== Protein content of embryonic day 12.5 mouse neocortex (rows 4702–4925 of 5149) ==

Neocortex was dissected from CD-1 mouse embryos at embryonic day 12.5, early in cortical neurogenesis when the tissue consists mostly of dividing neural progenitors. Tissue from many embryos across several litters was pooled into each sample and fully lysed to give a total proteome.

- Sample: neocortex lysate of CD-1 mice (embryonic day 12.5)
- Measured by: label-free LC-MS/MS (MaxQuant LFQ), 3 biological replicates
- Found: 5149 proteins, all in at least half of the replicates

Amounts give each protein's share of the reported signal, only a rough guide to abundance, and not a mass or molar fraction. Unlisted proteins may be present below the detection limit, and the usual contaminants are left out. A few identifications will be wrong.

4702. Enhancer of polycomb homolog 1 (Epc1) [6.1 ppm]
4703. Anaphase-promoting complex subunit 15 (Anapc15) [6.1 ppm]
4704. Cancer-related nucleoside-triphosphatase homolog (Ntpcr) [6.1 ppm]
4705. Serine/threonine-protein phosphatase 2A 55 kDa regulatory subunit B beta isoform (Ppp2r2b) [6.1 ppm]
4706. Phosphatidate phosphatase LPIN2 (Lpin2/Lpin1) [6 ppm]
4707. Non-structural maintenance of chromosomes element 1 homolog (Nsmce1) [6 ppm]
4708. WD repeat-containing protein 19 (Wdr19) [6 ppm]
4709. Arf-GAP domain and FG repeat-containing protein 2 (Agfg2) [6 ppm]
4710. SR-related and CTD-associated factor 4 (Scaf4) [6 ppm]
4711. Protein FAM76A (Fam76a) [6 ppm]
4712. UPF3 regulator of nonsense transcripts homolog B (yeast) (Upf3b) [6 ppm]
4713. Kelch repeat and BTB (POZ) domain containing 7 (Kbtbd7) [6 ppm]
4714. Protein arginine N-methyltransferase 9 (Prmt9) [6 ppm]
4715. Serine/Arginine-related protein 53 (Rsrc1) [6 ppm]
4716. MAD2L1-binding protein (Mad2l1bp) [6 ppm]
4717. Threonine synthase-like 1 (Thnsl1) [5.9 ppm]
4718. General transcription factor IIH subunit 4 (Gtf2h4) [5.9 ppm]
4719. Vitamin K epoxide reductase complex subunit 1-like protein 1 (Vkorc1l1) [5.9 ppm]
4720. Zinc finger translocation-associated protein (Zfta) [5.9 ppm]
4721. BCLAF1 and THRAP3 family member 3 (Bclaf3) [5.9 ppm]
4722. Ras-related protein M-Ras (Mras) [5.9 ppm]
4723. Polypyrimidine tract-binding protein 3 (Ptbp3) [5.9 ppm]
4724. Soluble lamin-associated protein of 75 kDa (Fam169a) [5.9 ppm]
4725. Sterol O-acyltransferase 1 (Soat1) [5.9 ppm]
4726. Host cell factor 2 (Hcfc2) [5.9 ppm]
4727. Ubiquitin carboxyl-terminal hydrolase 1 (Usp1) [5.9 ppm]
4728. Ubiquitin-protein ligase E3B (Ube3b) [5.9 ppm]
4729. Transcription factor SOX-11 (Sox11) [5.9 ppm]
4730. Protein SHQ1 homolog (Shq1) [5.9 ppm]
4731. Akirin-2 (Akirin2) [5.9 ppm]
4732. E3 ubiquitin-protein ligase ZFP91 (Zfp91) [5.9 ppm]
4733. General transcription factor IIH subunit 1 (Gtf2h1) [5.9 ppm]
4734. Long-chain-fatty-acid--CoA ligase ACSBG1 (Acsbg1) [5.9 ppm]
4735. Plasma membrane calcium-transporting ATPase 2 (Atp2b2) [5.8 ppm]
4736. Vam6/Vps39-like protein (Vps39) [5.8 ppm]
4737. Large ribosomal subunit protein uL16m (Mrpl16) [5.8 ppm]
4738. Persulfide dioxygenase ETHE1, mitochondrial (Ethe1) [5.8 ppm]
4739. Monoacylglycerol lipase ABHD6 (Abhd6) [5.8 ppm]
4740. Protein CutA (Cuta) [5.8 ppm]
4741. BRI3-binding protein (Bri3bp) [5.8 ppm]
4742. Threonine--tRNA ligase, mitochondrial (Tars2) [5.8 ppm]
4743. [Pyruvate dehydrogenase (acetyl-transferring)] kinase isozyme 1, mitochondrial (Pdk1) [5.8 ppm]
4744. Sorting nexin-4 (Snx4) [5.8 ppm]
4745. Probable ATP-dependent RNA helicase DHX40 (Dhx40) [5.8 ppm]
4746. Cytoplasmic tRNA 2-thiolation protein 1 (Ctu1) [5.8 ppm]
4747. Probable JmjC domain-containing histone demethylation protein 2C (Jmjd1c) [5.8 ppm]
4748. Hypoxia-inducible factor 1-alpha inhibitor (Hif1an) [5.7 ppm]
4749. Large ribosomal subunit protein mL64 (Gadd45gip1) [5.7 ppm]
4750. Myb/SANT-like DNA-binding domain-containing protein 2 (Msantd2) [5.7 ppm]
4751. Teneurin-2 (Tenm2) [5.7 ppm]
4752. Long-chain-fatty-acid--CoA ligase 6 (Acsl6) [5.7 ppm]
4753. Frizzled-1 (Fzd1) [5.7 ppm]
4754. Protein CBFA2T2 (Cbfa2t2) [5.7 ppm]
4755. SH3 domain-binding protein 4 (Sh3bp4) [5.7 ppm]
4756. AP-1 complex subunit sigma-2 (Ap1s2) [5.7 ppm]
4757. OCIA domain-containing protein 1 (Ociad1) [5.7 ppm]
4758. Pantothenate kinase 2, mitochondrial (Pank2) [5.7 ppm]
4759. Nuclear envelope pore membrane protein POM 121 (Pom121) [5.7 ppm]
4760. Synaptojanin-2-binding protein (Synj2bp) [5.7 ppm]
4761. Chaperone Ric-8B (Ric8b) [5.6 ppm]
4762. Histone-lysine N-methyltransferase SUV39H1 (Suv39h1) [5.6 ppm]
4763. Lipopolysaccharide-responsive and beige-like anchor protein (Lrba) [5.6 ppm]
4764. Ankyrin repeat and IBR domain-containing protein 1 (Ankib1) [5.6 ppm]
4765. Alanine--tRNA ligase, mitochondrial (Aars2) [5.6 ppm]
4766. Leucine-rich repeat-containing protein 1 (Lrrc1) [5.6 ppm]
4767. Pseudouridylate synthase RPUSD2 (Rpusd2) [5.6 ppm]
4768. Thiosulfate sulfurtransferase (Tst) [5.6 ppm]
4769. Receptor expression-enhancing protein 1 (Reep1) [5.6 ppm]
4770. Collagen alpha-2(IV) chain (Col4a2) [5.6 ppm]
4771. Probable leucine--tRNA ligase, mitochondrial (Lars2) [5.6 ppm]
4772. SS18-like protein 2 (Ss18l2) [5.6 ppm]
4773. FYVE, RhoGEF and PH domain-containing protein 1 (Fgd1) [5.6 ppm]
4774. RNA helicase (Ddx19b) [5.6 ppm]
4775. Cathepsin F (Ctsf) [5.6 ppm]
4776. Carnitine O-palmitoyltransferase 1, liver isoform (Cpt1a) [5.6 ppm]
4777. Protein IMPACT (Impact) [5.6 ppm]
4778. Mitogen-activated protein kinase kinase kinase kinase 3 (Map4k3) [5.5 ppm]
4779. E3 ubiquitin-protein ligase RNF168 (Rnf168) [5.5 ppm]
4780. GMP reductase 1 (Gmpr) [5.5 ppm]
4781. Prothrombin (F2) [5.5 ppm]
4782. Coiled-coil domain-containing protein 91 (Ccdc91) [5.5 ppm]
4783. Neurogenic locus notch homolog protein 1 (Notch1) [5.5 ppm]
4784. Sterile alpha motif domain-containing protein 14 (Samd14) [5.5 ppm]
4785. FHF complex subunit HOOK-interacting protein 1B (Fhip1b) [5.5 ppm]
4786. tRNA (guanine(10)-N(2))-methyltransferase TRMT11 (Trmt11) [5.5 ppm]
4787. Phosphoprotein associated with glycosphingolipid-enriched microdomains 1 (Pag1) [5.5 ppm]
4788. Neuralized-like protein 4 (Neurl4) [5.5 ppm]
4789. SKA complex subunit 3 (Ska3) [5.5 ppm]
4790. Sterile alpha motif domain-containing protein 1 (Samd1) [5.4 ppm]
4791. Collagen triple helix repeat-containing protein 1 (Cthrc1) [5.4 ppm]
4792. Zinc finger protein with KRAB and SCAN domains 1 (Zkscan1) [5.4 ppm]
4793. Muscleblind-like protein 2 (Mbnl2) [5.4 ppm]
4794. Collagen alpha-1(I) chain (Col1a1) [5.4 ppm]
4795. Matrix metalloproteinase-14 (Mmp14) [5.4 ppm]
4796. 3-hydroxyisobutyrate dehydrogenase, mitochondrial (Hibadh) [5.4 ppm]
4797. Disks large homolog 5 (Dlg5) [5.4 ppm]
4798. Lysophospholipase-like protein 1 (Lyplal1) [5.4 ppm]
4799. TATA element modulatory factor (Tmf1) [5.4 ppm]
4800. Protein unc-13 homolog B (Unc13b) [5.4 ppm]
4801. tRNA-specific adenosine deaminase 1 (Adat1) [5.4 ppm]
4802. Tubulin polymerization-promoting protein family member 3 (Tppp3) [5.4 ppm]
4803. Abasic site processing protein HMCES (Hmces) [5.4 ppm]
4804. Membrane-associated guanylate kinase, WW and PDZ domain-containing protein 3 (Magi3) [5.3 ppm]
4805. Tectonin beta-propeller repeat containing 2 (Tecpr2) [5.3 ppm]
4806. 28S rRNA (cytosine-C(5))-methyltransferase (Nsun5) [5.3 ppm]
4807. Lysine-specific demethylase 5A (Kdm5a) [5.3 ppm]
4808. Polyadenylate-binding protein-interacting protein 2 (Paip2) [5.3 ppm]
4809. Zinc finger BED domain-containing protein 3 (Zbed3) [5.3 ppm]
4810. Protein DOP1A (Dop1a) [5.3 ppm]
4811. Coiled-coil domain-containing protein 85C (Ccdc85c) [5.3 ppm]
4812. Copine-2 (Cpne2) [5.3 ppm]
4813. Mitochondrial import receptor subunit TOM5 homolog (Tomm5) [5.3 ppm]
4814. Steroid receptor RNA activator 1 (Sra1) [5.3 ppm]
4815. E3 ubiquitin-protein ligase ZNRF2 (Znrf2) [5.3 ppm]
4816. Thioredoxin reductase 2, mitochondrial (Txnrd2) [5.2 ppm]
4817. Protein FAN (Nsmaf) [5.2 ppm]
4818. Ankyrin repeat domain-containing protein 46 (Ankrd46) [5.2 ppm]
4819. Uridine-cytidine kinase-like 1 (Uckl1) [5.2 ppm]
4820. FH1/FH2 domain-containing protein 1 (Fhod1) [5.2 ppm]
4821. Alkaline phosphatase, tissue-nonspecific isozyme (Alpl) [5.2 ppm]
4822. N-acetyltaurine hydrolase (Pter) [5.2 ppm]
4823. Sortilin-related receptor (Sorl1) [5.2 ppm]
4824. Rho GDP-dissociation inhibitor 2 (Arhgdib) [5.2 ppm]
4825. SH3 domain-binding glutamic acid-rich-like protein 2 (Sh3bgrl2) [5.2 ppm]
4826. Janus kinase and microtubule interacting protein 1 (Jakmip1) [5.2 ppm]
4827. 6-pyruvoyl tetrahydrobiopterin synthase (Pts) [5.1 ppm]
4828. PAN2-PAN3 deadenylation complex subunit Pan3 (Pan3) [5.1 ppm]
4829. tRNA (carboxymethyluridine(34)-5-O)-methyltransferase ALKBH8 (Alkbh8) [5.1 ppm]
4830. Peroxisome assembly protein 26 (Pex26) [5.1 ppm]
4831. DENN domain-containing protein 1A (Dennd1a) [5.1 ppm]
4832. Mediator of RNA polymerase II transcription subunit 9 (Med9) [5.1 ppm]
4833. COMM domain-containing protein 5 (Commd5) [5.1 ppm]
4834. Stromal interaction molecule 2 (Stim2) [5.1 ppm]
4835. U3 small nucleolar ribonucleoprotein protein IMP4 (Imp4) [5.1 ppm]
4836. Histone acetyltransferase p300 (Ep300) [5.1 ppm]
4837. CUGBP, Elav-like family member 5 (Celf5) [5.1 ppm]
4838. Inactive phospholipase C-like protein 1 (Plcl1) [5.1 ppm]
4839. Selenium-binding protein 2 (Selenbp2/Selenbp1) [5.1 ppm]
4840. Glutathione S-transferase kappa 1 (Gstk1) [5.1 ppm]
4841. Cytoskeleton-associated protein 2 (Ckap2) [5.1 ppm]
4842. Bifunctional peptidase and (3S)-lysyl hydroxylase Jmjd7 (Jmjd7) [5.1 ppm]
4843. Secretogranin-3 (Scg3) [5.1 ppm]
4844. NADPH:adrenodoxin oxidoreductase, mitochondrial (Fdxr) [5.1 ppm]
4845. Acylphosphatase-2 (Acyp2) [5.1 ppm]
4846. Very long chain fatty acid elongase 2 (Elovl2) [5 ppm]
4847. Glucose-6-phosphatase 3 (G6pc3) [5 ppm]
4848. 6-phosphofructo-2-kinase/fructose-2,6-bisphosphatase 2 (Pfkfb2) [5 ppm]
4849. ATP-dependent 6-phosphofructokinase, platelet type (Pfkp) [5 ppm]
4850. Protein N-lysine methyltransferase METTL21D (Vcpkmt) [5 ppm]
4851. RNA-binding protein 4B (Rbm4b) [5 ppm]
4852. FAD synthase (Flad1) [5 ppm]
4853. Kynurenine--oxoglutarate transaminase 1 (Kyat1) [5 ppm]
4854. CaM kinase-like vesicle-associated protein (Camkv) [5 ppm]
4855. Predicted gene 45808 (Gm45808) [5 ppm]
4856. Pyruvate kinase PKLR (Pklr) [5 ppm]
4857. GrpE protein homolog 2, mitochondrial (Grpel2) [5 ppm]
4858. Small ribosomal subunit protein uS11m (Mrps11) [4.9 ppm]
4859. Delta-1-pyrroline-5-carboxylate dehydrogenase, mitochondrial (Aldh4a1) [4.9 ppm]
4860. Choline/ethanolamine kinase (Chkb) [4.9 ppm]
4861. Cell division cycle-associated protein 7 (Cdca7) [4.9 ppm]
4862. Arginine-hydroxylase NDUFAF5, mitochondrial (Ndufaf5) [4.9 ppm]
4863. Nucleolar protein 14 (Nop14) [4.9 ppm]
4864. (Lyso)-N-acylphosphatidylethanolamine lipase (Abhd4) [4.9 ppm]
4865. Homeobox protein EMX1 (Emx1) [4.9 ppm]
4866. Ribosome biogenesis protein SLX9 homolog (Slx9) [4.9 ppm]
4867. E3 ubiquitin-protein ligase COP1 (Cop1) [4.9 ppm]
4868. mRNA-decapping enzyme 1B (Dcp1b) [4.9 ppm]
4869. B-cell CLL/lymphoma 9-like protein (Bcl9l) [4.9 ppm]
4870. BUD13 homolog (Bud13) [4.9 ppm]
4871. Dual specificity mitogen-activated protein kinase kinase 3 (Map2k3) [4.8 ppm]
4872. Dolichyldiphosphatase 1 (Dolpp1) [4.8 ppm]
4873. Histone-lysine N-methyltransferase 2D (Kmt2d) [4.8 ppm]
4874. Transcription factor Sp1 (Sp1) [4.8 ppm]
4875. E3 ubiquitin-protein ligase AMFR (Amfr) [4.8 ppm]
4876. Protein-tyrosine-phosphatase (Ptprk) [4.8 ppm]
4877. LIX1-like protein (Lix1l) [4.8 ppm]
4878. TBC1 domain family member 1 (Tbc1d1) [4.8 ppm]
4879. Armadillo repeat-containing X-linked protein 2 (Armcx2) [4.8 ppm]
4880. Glutamate receptor ionotropic, kainate 2 (Grik2) [4.8 ppm]
4881. U3 small nucleolar RNA-associated protein NOL7 (Nol7) [4.8 ppm]
4882. Zinc finger HIT domain-containing protein 2 (Znhit2) [4.8 ppm]
4883. Serine--tRNA ligase, mitochondrial (Sars2) [4.7 ppm]
4884. Galactocerebrosidase (Galc) [4.7 ppm]
4885. Vinexin (Sorbs3) [4.7 ppm]
4886. DNA-3-methyladenine glycosylase (Mpg) [4.7 ppm]
4887. Fermitin family homolog 3 (Fermt3) [4.7 ppm]
4888. RING1 and YY1-binding protein (Rybp) [4.7 ppm]
4889. RAD51-associated protein 1 (Rad51ap1) [4.7 ppm]
4890. Platelet-derived growth factor receptor alpha (Pdgfra) [4.7 ppm]
4891. Ras-related protein Rap-2c (Rap2c) [4.7 ppm]
4892. Lactadherin (Mfge8) [4.7 ppm]
4893. Protein Smaug homolog 1 (Samd4a) [4.7 ppm]
4894. Serine/threonine-protein kinase WNK3 (Wnk3) [4.7 ppm]
4895. G protein-coupled receptor associated sorting protein 3 (Gprasp3) [4.7 ppm]
4896. Nicastrin (Ncstn) [4.6 ppm]
4897. Collagen alpha-1(XI) chain (Col11a1) [4.6 ppm]
4898. Putative monooxygenase p33MONOX (P33monox) [4.6 ppm]
4899. Lysine-specific demethylase 2B (Kdm2b) [4.6 ppm]
4900. Centromere protein X (Cenpx) [4.6 ppm]
4901. RNA-binding E3 ubiquitin-protein ligase MEX3C (Mex3c) [4.6 ppm]
4902. Protein odr-4 homolog (Odr4) [4.5 ppm]
4903. Cyclin-Y (Ccny) [4.5 ppm]
4904. Zinc fingers and homeoboxes protein 2 (Zhx2) [4.5 ppm]
4905. Janus kinase and microtubule interacting protein 2 (Jakmip2) [4.5 ppm]
4906. Trafficking protein particle complex subunit 2-like protein (Trappc2l) [4.5 ppm]
4907. Sal-like protein 2 (Sall2) [4.5 ppm]
4908. Dual specificity protein phosphatase 3 (Dusp3) [4.5 ppm]
4909. Ubiquinone biosynthesis O-methyltransferase, mitochondrial (Coq3) [4.5 ppm]
4910. Serine palmitoyltransferase 1 (Sptlc1) [4.5 ppm]
4911. [F-actin]-monooxygenase MICAL3 (Mical3) [4.5 ppm]
4912. Oxysterol-binding protein-related protein 6 (Osbpl6) [4.5 ppm]
4913. Dual specificity protein phosphatase 12 (Dusp12) [4.5 ppm]
4914. High mobility group protein 2-like 1 (Hmgxb4) [4.4 ppm]
4915. Cytochrome b-c1 complex subunit 6, mitochondrial (Uqcrh) [4.4 ppm]
4916. SHC-transforming protein 1 (Shc1) [4.4 ppm]
4917. E3 SUMO-protein ligase PIAS1 (Pias1) [4.4 ppm]
4918. Protein cereblon (Crbn) [4.4 ppm]
4919. Iron-sulfur cluster transfer protein NUBPL (Nubpl) [4.4 ppm]
4920. Golgi-associated PDZ and coiled-coil motif-containing protein (Gopc) [4.4 ppm]
4921. Prostaglandin reductase-3 (Ptgr3) [4.3 ppm]
4922. TAF6-like RNA polymerase II p300/CBP-associated factor-associated factor 65 kDa subunit 6L (Taf6l) [4.3 ppm]
4923. Dihydroorotate dehydrogenase (quinone), mitochondrial (Dhodh) [4.3 ppm]
4924. ADP-ribosylation factor-like protein 2-binding protein (Arl2bp) [4.3 ppm]
4925. Protein kinase C beta type (Prkcb) [4.3 ppm]